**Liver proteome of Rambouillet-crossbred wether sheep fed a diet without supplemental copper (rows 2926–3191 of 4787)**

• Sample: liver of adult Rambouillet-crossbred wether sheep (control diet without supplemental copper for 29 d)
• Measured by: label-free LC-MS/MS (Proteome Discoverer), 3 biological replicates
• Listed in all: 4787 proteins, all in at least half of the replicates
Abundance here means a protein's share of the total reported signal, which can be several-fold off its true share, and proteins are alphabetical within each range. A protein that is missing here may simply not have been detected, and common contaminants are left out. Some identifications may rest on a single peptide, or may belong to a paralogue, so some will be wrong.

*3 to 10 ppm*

| gene name | accession | name |
| --- | --- | --- |
| ABCA10 | W5PXP4 | ATP binding cassette subfamily A member 10 |
| ABCA6 | W5PYB9 | ATP binding cassette subfamily A member 6 |
| ADSS | W5P6C1 | Adenylosuccinate synthetase isozyme 2 |
| AGPS | W5Q7J2 | Alkylglycerone-phosphate synthase |
| ANKMY2 | W5PFQ5 | Ankyrin repeat and MYND domain containing 2 |
| AQP11 | W5PB79 | Aquaporin |
| ARFIP2 | A0A6P7EY53 | ADP ribosylation factor interacting protein 2 |
| ATP6V1C1 | W5Q5T7 | V-type proton ATPase subunit C |
| CAV2 | Q09YJ1 | Caveolin-2 |
| CD14 | A0A286SF73 | Monocyte differentiation antigen CD14 |
| CD74 | W5PBE0 | CD74 molecule |
| CDHR4 | W5PQZ6 | Ubiquitin like modifier activating enzyme 7 |
| CHP1 | W5QGJ0 | Calcineurin like EF-hand protein 1 |
| CIAO2A | W5QHV9 | Cytosolic iron-sulfur assembly component 2A |
| CLNS1A | W5PB28 | Methylosome subunit pICln |
| COMMD9 | W5QCJ4 | COMM domain containing 9 |
| COX1 | A0A0A7ALB7 | Cytochrome c oxidase subunit 1 |
| CROT | W5PX72 | Carnitine O-octanoyltransferase |
| DAB2 | W5PI56 | DAB adaptor protein 2 |
| DHODH | W5P0R7 | Dihydroorotate dehydrogenase (quinone), mitochondrial |
| DNPEP | W5QG01 | Aspartyl aminopeptidase |
| DOT1L | W5PXP3 | Histone-lysine N-methyltransferase, H3 lysine-79 specific |
| EIF2B2 | W5NTZ6 | Eukaryotic translation initiation factor 2B subunit beta |
| EMC4 | W5QF63 | ER membrane protein complex subunit 4 |
| EPB41L5 | W5PTM7 | Erythrocyte membrane protein band 4.1 like 5 |
| FAM114A1 | W5PKP3 | Family with sequence similarity 114 member A1 |
| FKBP9 | W5P9G2 | peptidylprolyl isomerase |
| FPGT | W5PRM7 | Serine/threonine-protein kinase TNNI3K |
| FUCA1 | W5PAQ4 | Alpha-L-fucosidase |
| GAPVD1 | W5PTE5 | GTPase activating protein and VPS9 domains 1 |
| GUCY1A1 | A0A6P7D151 | guanylate cyclase |
| GYS1 | W5PSD4 | Glycogen [starch] synthase |
| INVS | W5PMK1 | Inversin |
| ITGB5 | W5QG66 | Integrin beta |
| IYD | W5NY96 | Iodotyrosine deiodinase 1 |
| JEQ12_000102 | A0A836ACQ8 | Ephexin-1 |
| JEQ12_000114 | A0A836D6N1 | Small integral membrane protein 12 |
| JEQ12_000236 | A0A836AF73 | protein-tyrosine-phosphatase |
| JEQ12_000318 | A0A836AFG2 | UBX domain-containing protein |
| JEQ12_000368 | A0A6P7E5H7 | Large ribosomal subunit protein mL37 |
| JEQ12_000671 | A0A6P3EHU8 | Methylosome protein WDR77 |
| JEQ12_000693 | A0A836AG89 | Ribosomal protein |
| JEQ12_000794 | A0A6P3TND1 | Histone H2A |
| JEQ12_000808 | A0A6P3TQ60 | U4/U6 small nuclear ribonucleoprotein Prp3 |
| JEQ12_000821 | A0A6P7EGR4 | Exopolyphosphatase PRUNE1 |
| JEQ12_000841 | A0A6P3YJ02 | Sorting nexin-27 |
| JEQ12_000924 | A0A6P3DZ39 | HCLS1-associated protein X-1 |
| JEQ12_001013 | A0A6P3TRZ2 | Uncharacterized protein |
| JEQ12_001152 | A0A6P7EV75 | TIP41-like protein |
| JEQ12_001370 | A0A836D8I4 | N-acetyltransferase domain-containing protein |
| JEQ12_001482 | A0A6P7D3G2 | Nucleotidyltransferase MB21D2 |
| JEQ12_001543 | A0A836AQ09 | Dol-P-Man:Man(5)GlcNAc(2)-PP-Dol alpha-1,3-mannosyltransferase |
| JEQ12_001685 | A0A6P3TI85 | C3H1-type domain-containing protein |
| JEQ12_002218 | A0A836D018 | RING-type domain-containing protein |
| JEQ12_002321 | A0A6P7EEK2 | Uncharacterized protein |
| JEQ12_002333 | A0A836AAC5 | Gamma-tubulin complex component |
| JEQ12_002402 | A0A836A085 | Protein tweety homolog |
| JEQ12_002606 | A0A836D1A5 | Intercellular adhesion molecule N-terminal domain-containing protein |
| JEQ12_002686 | A0A836A6K7 | N-acetylglutamate synthase, mitochondrial |
| JEQ12_002735 | A0A6P3TL70 | V-type proton ATPase subunit a |
| JEQ12_002831 | A0A6P3EHE8 | Migration and invasion enhancer 1 |
| JEQ12_002832 | A0A836CXX9 | Receptor protein-tyrosine kinase |
| JEQ12_002897 | A0A6P7EK43 | Ubiquitin-conjugating enzyme E2 Z |
| JEQ12_002898 | A0A6P3EDC2 | Vacuolar-sorting protein SNF8 |
| JEQ12_003155 | A0A6P3EH25 | Derlin |
| JEQ12_003305 | A0A836AAX6 | C2H2-type domain-containing protein |
| JEQ12_003488 | A0A835ZV72 | Pleckstrin homology domain-containing family A member 6 |
| JEQ12_003547 | A0A836CWZ4 | TROVE domain-containing protein |
| JEQ12_004206 | A0A836A294 | SAM-dependent MTase RsmB/NOP-type domain-containing protein |
| JEQ12_004318 | A0A836CWG4 | ATP-dependent 6-phosphofructokinase |
| JEQ12_004483 | A0A836CWL8 | Spo11/DNA topoisomerase VI subunit A N-terminal domain-containing protein |
| JEQ12_004553 | A0A836A7T8 | COMM domain-containing protein |
| JEQ12_004615 | A0A6P3TYP9 | Deoxynucleoside triphosphate triphosphohydrolase SAMHD1 |
| JEQ12_004745 | A0A6P3YL39 | Tyrosine-protein phosphatase non-receptor type |
| JEQ12_004933 | A0A6P3EFB3 | alanine transaminase |
| JEQ12_005040 | A0A835ZUU1 | Cadherin domain-containing protein |
| JEQ12_005152 | A0A835ZUC9 | Pleckstrin homology domain-containing family F member 1 |
| JEQ12_005340 | A0A835ZVA6 | Heterogeneous nuclear ribonucleoprotein U-like protein 1 |
| JEQ12_005554 | A0A6P7EP66 | Ig-like domain-containing protein |
| JEQ12_005589 | A0A6P7ESW8 | ER membrane protein complex subunit 10 |
| JEQ12_005720 | A0A6P7ESY8 | Nucleotide exchange factor Fes1 domain-containing protein |
| JEQ12_006055 | A0A6P3TBN4 | Phosphodiesterase |
| JEQ12_006402 | A0A835ZZQ7 | Calpain-5 |
| JEQ12_006642 | A0A6P7EVU8 | E2 ubiquitin-conjugating enzyme |
| JEQ12_006704 | A0A6P7F0W5 | Uncharacterized protein |
| JEQ12_006776 | A0A836CXJ4 | F-BAR domain only protein 2 |
| JEQ12_007406 | A0A6P7D1X1 | NIF system FeS cluster assembly NifU N-terminal domain-containing protein |
| JEQ12_007611 | A0A836CWF4 | LSM domain-containing protein |
| JEQ12_007856 | A0A835ZWI0 | DNA-(apurinic or apyrimidinic site) lyase |
| JEQ12_007886 | A0A835ZWK7 | Peptidase S1 domain-containing protein |
| JEQ12_008261 | A0A6P3EPB8 | ER membrane protein complex subunit 3 |
| JEQ12_008359 | A0A835ZZR8 | AB hydrolase-1 domain-containing protein |
| JEQ12_008663 | A0A6P7DMB0 | EARP and GARP complex-interacting protein 1 |
| JEQ12_008768 | A0A836AKX3 | Choline transporter-like protein |
| JEQ12_009031 | A0A836D6G6 | 40S ribosomal protein S6 |
| JEQ12_009097 | A0A836AAF6 | Nicotinamide riboside kinase 1 |
| JEQ12_009319 | A0A836D5N1 | Coiled-coil domain-containing protein 25 |
| JEQ12_009347 | A0A836D5B5 | Myotubularin phosphatase domain-containing protein |
| JEQ12_009444 | A0A6P3E660 | Zinc finger CCCH domain-containing protein 15 |
| JEQ12_009490 | A0A836AJS8 | Metaxin-2 |
| JEQ12_009524 | A0A6P3YG12 | Methionine aminopeptidase |
| JEQ12_009555 | A0A836D6N0 | Uncharacterized protein |
| JEQ12_009667 | A0A836ABJ0 | Coiled-coil domain-containing protein 93 |
| JEQ12_009674 | A0A836AN03 | Metalloreductase STEAP3 |
| JEQ12_009729 | A0A836AGK1 | Methionine--tRNA ligase, mitochondrial |
| JEQ12_009742 | A0A836ABP2 | aldehyde oxidase |
| JEQ12_009949 | A0A836D6A9 | alkaline phosphatase |
| JEQ12_009973 | A0A6P3E6M7 | Protein archease |
| JEQ12_009980 | A0A6P3E958 | Histone deacetylase |
| JEQ12_009997 | A0A836AC53 | SMB domain-containing protein |
| JEQ12_010198 | A0A6P7DSD2 | NECAP PHear domain-containing protein |
| JEQ12_010216 | A0A6P3YN50 | BAG family molecular chaperone regulator 2 |
| JEQ12_010299 | A0A6P3CX87 | Mitogen-activated protein kinase 14 |
| JEQ12_010374 | A0A6P7D8F3 | Serine/threonine-protein phosphatase 2A 56 kDa regulatory subunit |
| JEQ12_010447 | A0A835ZNH5 | glutathione transferase |
| JEQ12_010456 | A0A6P3T7R2 | Ig-like domain-containing protein |
| JEQ12_010820 | A0A6P3EP55 | Complex 1 LYR protein domain-containing protein |
| JEQ12_010841 | A0A835ZMA7 | Serpin domain-containing protein |
| JEQ12_010933 | A0A6P3EJW9 | Uncharacterized protein |
| JEQ12_010952 | A0A835ZMT6 | C2H2-type domain-containing protein |
| JEQ12_011213 | A0A836CRQ7 | ADP-ribosylation factor-like protein 2 |
| JEQ12_011431 | A0A6P7DAM9 | Uncharacterized protein |
| JEQ12_011508 | A0A835ZJN5 | C2 domain-containing protein |
| JEQ12_011533 | A0A836CR57 | Protein CC2D2B |
| JEQ12_011612 | A0A835ZPY6 | SEC7 domain-containing protein |
| JEQ12_011659 | A0A835ZU28 | Structural maintenance of chromosomes protein |
| JEQ12_011660 | A0A835ZS36 | Programmed cell death protein 4 |
| JEQ12_011816 | A0A6P3EFY3 | Thioredoxin-like protein |
| JEQ12_011818 | A0A835ZLD1 | PQ-loop repeat-containing protein 1 |
| JEQ12_011953 | A0A835ZLJ9 | Tyrosine-protein kinase |
| JEQ12_012000 | A0A6P3ER97 | DUF1279 domain-containing protein |
| JEQ12_012032 | A0A835ZJH0 | Unconventional myosin-Vb |
| JEQ12_012065 | A0A835ZVE8 | Mucosa-associated lymphoid tissue lymphoma translocation protein 1 |
| JEQ12_012228 | A0A835ZMC6 | Polycystin-1 |
| JEQ12_012470 | A0A6P3T625 | Sm domain-containing protein |
| JEQ12_012525 | A0A836CTT5 | phosphorylase kinase |
| JEQ12_012600 | A0A6P3CX64 | Claudin |
| JEQ12_012668 | A0A6P3ER09 | Uncharacterized protein |
| JEQ12_012915 | A0A835ZLV7 | HECT domain-containing protein |
| JEQ12_013274 | A0A835ZH66 | Ankyrin-1 |
| JEQ12_013290 | A0A835ZS65 | Protein farnesyltransferase/geranylgeranyltransferase type-1 subunit alpha |
| JEQ12_013306 | A0A6P7DI76 | DNA topoisomerase 2 |
| JEQ12_013333 | A0A836D431 | Ectonucleoside triphosphate diphosphohydrolase 8 |
| JEQ12_013338 | A0A836A5Y3 | Negative elongation factor B |
| JEQ12_013698 | A0A6P3E250 | Splicing factor 3B subunit 6 |
| JEQ12_013742 | A0A836D3G8 | General transcription factor 3C polypeptide 2 |
| JEQ12_013743 | A0A6P7DUE7 | Sorting nexin-17 |
| JEQ12_013791 | A0A6P7DW58 | EF-hand domain-containing protein |
| JEQ12_014179 | A0A6P3YKC0 | Uncharacterized protein |
| JEQ12_014245 | A0A836AKQ7 | LIM zinc-binding domain-containing protein |
| JEQ12_014251 | A0A6P3TL67 | Protein phosphatase 1 regulatory subunit |
| JEQ12_014608 | A0A6P7DX41 | Uncharacterized protein |
| JEQ12_014928 | A0A836A8U5 | G-protein coupled receptors family 3 profile domain-containing protein |
| JEQ12_014990 | A0A836A927 | NECAP PHear domain-containing protein |
| JEQ12_015257 | A0A836D4Y9 | Mannosyltransferase |
| JEQ12_015263 | A0A836AIE1 | TraB domain-containing protein |
| JEQ12_015264 | A0A836AL71 | Selenoprotein O |
| JEQ12_015275 | A0A836A9K5 | Lipase maturation factor |
| JEQ12_015277 | A0A836AEJ7 | Thioredoxin domain-containing protein |
| JEQ12_015330 | A0A836AH85 | t-SNARE coiled-coil homology domain-containing protein |
| JEQ12_015614 | A0A836AE94 | Metalloreductase STEAP4 |
| JEQ12_015626 | A0A6P3E460 | FAST kinase domain-containing protein 4 |
| JEQ12_015688 | A0A6P9FQH5 | ADP-ribosylation factor |
| JEQ12_015764 | A0A6P3E498 | RNA-binding protein Luc7-like |
| JEQ12_015832 | A0A836D6M1 | LIM zinc-binding domain-containing protein |
| JEQ12_016016 | A0A6P7E4B2 | guanylate kinase |
| JEQ12_016249 | A0A6P3YLN1 | Growth arrest and DNA damage-inducible proteins-interacting protein 1 |
| JEQ12_016587 | A0A836A3K4 | RAVE complex protein Rav1 C-terminal domain-containing protein |
| JEQ12_016763 | A0A6P7E5N7 | RRM domain-containing protein |
| JEQ12_016766 | A0A836D212 | Uncharacterized protein |
| JEQ12_016855 | A0A836D5R7 | Cysteine-rich and transmembrane domain-containing protein 1 |
| JEQ12_016949 | A0A6P3TMF5 | Uncharacterized protein |
| JEQ12_016954 | A0A836AHW7 | Protein kinase domain-containing protein |
| JEQ12_017243 | A0A836AFE1 | Nuclear factor NF-kappa-B p105 subunit |
| JEQ12_017630 | A0A836A7D7 | ADP-ribosyl cyclase/cyclic ADP-ribose hydrolase |
| JEQ12_017756 | A0A836D151 | Ceramide transfer protein |
| JEQ12_018151 | A0A836A391 | Alpha-1,6-mannosyl-glycoprotein 2-beta-N-acetylglucosaminyltransferase |
| JEQ12_018170 | A0A6P7E8X2 | Guanine nucleotide-binding protein subunit gamma |
| JEQ12_018175 | A0A836D1G6 | PH domain-containing protein |
| JEQ12_018212 | A0A6P3E681 | Uncharacterized protein |
| JEQ12_018341 | A0A836D1P4 | 60S ribosomal protein L21 |
| JEQ12_018468 | A0A6P7EC75 | FeS cluster biogenesis domain-containing protein |
| JEQ12_018659 | A0A6P3YMN6 | alpha-1,2-Mannosidase |
| JEQ12_018745 | A0A836AD42 | Beta/gamma crystallin 'Greek key' domain-containing protein |
| JEQ12_018887 | A0A6P3TJK6 | Uncharacterized protein |
| JEQ12_018972 | A0A836ACT9 | SKP1 component POZ domain-containing protein |
| JEQ12_019076 | A0A6P7EBU2 | Succinate dehydrogenase assembly factor 4, mitochondrial |
| JEQ12_019246 | A0A836A9E6 | Annexin |
| JEQ12_019292 | A0A6P3TQD5 | Phospholipid/glycerol acyltransferase domain-containing protein |
| JEQ12_019614 | A0A6P3YPN0 | Pseudouridine-5'-phosphatase |
| JEQ12_019683 | A0A835ZF59 | ribose-phosphate diphosphokinase |
| JEQ12_020225 | A0A6P3YU38 | H/ACA ribonucleoprotein complex subunit DKC1 |
| JEQ12_020348 | A0A835ZL72 | LIM zinc-binding domain-containing protein |
| KCTD14 | W5Q109 | Potassium channel tetramerization domain containing 14 |
| LETMD1 | W5Q7L0 | LETM1 domain containing 1 |
| LGALS3 | W5QIW1 | Galectin |
| LOC101103343 | W5PCL0 | Carcinoembryonic antigen-related cell adhesion molecule 1 |
| LOC101103862 | W5P9M9 | Serpin B4-like |
| LOC101116121 | A0A6P3TH42 | Cytochrome P450 4V2 |
| LOC101116867 | W5PY90 | Interferon alpha-inducible protein 27-like protein 2 |
| LOC101117703 | W5PYH2 | Interferon alpha-inducible protein 27, mitochondrial |
| LOC101118305 | W5Q0G9 | Non-histone chromosomal protein HMG-14 pseudogene |
| LOC101120701 | W5PM64 | 24-hydroxycholesterol 7-alpha-hydroxylase |
| LOC101122961 | W5QCC1 | Signal transducer and activator of transcription |
| LOC114108633 | W5QE03 | PNKD metallo-beta-lactamase domain containing |
| LYVE1 | W5PN42 | Lymphatic vessel endothelial hyaluronan receptor 1 |
| MARCHF5 | W5NPH1 | Membrane associated ring-CH-type finger 5 |
| MIA2 | W5PFX4 | MIA SH3 domain ER export factor 2 |
| MON2 | W5P2N3 | Protein MON2 homolog |
| MRPL1 | W5Q8S0 | Mitochondrial ribosomal protein L1 |
| MRPL39 | W5Q125 | Mitochondrial ribosomal protein L39 |
| MRPL41 | W5QC24 | Mitochondrial ribosomal protein L41 |
| MRPL9 | W5QIR3 | 39S ribosomal protein L9, mitochondrial |
| MRPS27 | W5P4Z8 | Mitochondrial ribosomal protein S27 |
| MSRB2 | W5NWI8 | Peptide-methionine (R)-S-oxide reductase |
| NCK1 | A0A6P3TI97 | Cytoplasmic protein |
| NGLY1 | W5P200 | Peptide-N(4)-(N-acetyl-beta-glucosaminyl)asparagine amidase |
| NLN | W5P7V5 | Neurolysin |
| NMT2 | W5PDU4 | Glycylpeptide N-tetradecanoyltransferase |
| NUP205 | W5PH45 | Nucleoporin 205 |
| OCIAD2 | W5Q9Q8 | OCIA domain containing 2 |
| PBDC1 | W5QBQ1 | Polysaccharide biosynthesis domain containing 1 |
| PHF5A | W5QA39 | PHD finger protein 5A |
| PHKA2 | W5PXU5 | Phosphorylase b kinase regulatory subunit |
| PHKB | W5Q4J0 | Phosphorylase b kinase regulatory subunit |
| PIK3R1 | W5P790 | Phosphatidylinositol 3-kinase regulatory subunit alpha |
| PLPBP | W5NRI6 | Pyridoxal phosphate homeostasis protein |
| PLPP3 | W5PD88 | Phospholipid phosphatase 3 |
| PTPN6 | W5P4P3 | Tyrosine-protein phosphatase non-receptor type |
| RTN4IP1 | W5PNA6 | Reticulon 4 interacting protein 1 |
| S100A14 | W5NWK8 | S100 calcium binding protein A14 |
| SCN7A | W5P2Z5 | Sodium channel protein |
| SEPTIN7 | W5P4C7 | Septin |
| SLC30A7 | C7BDW9 | Zinc transporter |
| SMARCA5 | W5PLP3 | SWI/SNF related, matrix associated, actin dependent regulator of chromatin, subfamily a, member 5 |
| SNRPB2 | W5PRM1 | Small nuclear ribonucleoprotein polypeptide B2 |
| SOAT2 | W5Q5D2 | O-acyltransferase |
| SOWAHC | W5Q3D0 | Sosondowah ankyrin repeat domain family member C |
| SPTLC1 | W5PDE3 | Serine palmitoyltransferase long chain base subunit 1 |
| SRP14 | B0LRP7 | Signal recognition particle 14 kDa protein |
| STARD8 | W5PZD9 | StAR related lipid transfer domain containing 8 |
| STXBP1 | W5PQF7 | Syntaxin binding protein 1 |
| TAPBPL | W5PEI3 | TAP binding protein like |
| THEM6 | W5NUQ1 | Thioesterase superfamily member 6 |
| THUMPD3 | W5PB42 | THUMP domain containing 3 |
| TRAPPC4 | W5PSI4 | Trafficking protein particle complex subunit |
| TSN | W5PV21 | Translin |
| TSNAX | W5NZ92 | Translin associated factor X |
| TTC19 | W5Q7H9 | Tetratricopeptide repeat domain 19 |
| VPS26A | W5P5M8 | VPS26, retromer complex component A |
| VPS45 | W5QHW1 | Vacuolar protein sorting 45 homolog |
| VPS52 | W5PGS2 | Vacuolar protein sorting-associated protein 52 homolog |
| VTI1B | W5QJ55 | Vesicle transport through interaction with t-SNAREs 1B |
| W5NS73 | W5NS73 | Septin |
| W5NSS8 | W5NSS8 | Tubulin beta chain |
| W5P8N4 | W5P8N4 | Transmembrane protein 70 |
| W5PQH3 | W5PQH3 | Netrin 4 |
| W5PUR8 | W5PUR8 | UBC core domain-containing protein |
| W5Q5Y6 | W5Q5Y6 | Glutathione peroxidase |
| W5QAH5 | W5QAH5 | Tr-type G domain-containing protein |
| W5QCH7 | W5QCH7 | RAB17, member RAS oncogene family |
| W5QEA3 | W5QEA3 | Heat shock factor-binding protein 1 |
| WASHC5 | W5PEX1 | WASH complex subunit 5 |
| WWP1 | W5PSS2 | E3 ubiquitin-protein ligase |
| YTHDF3 | W5Q5Z0 | YTH domain-containing family protein |
| ZPR1 | W5NVI0 | ZPR1 zinc finger |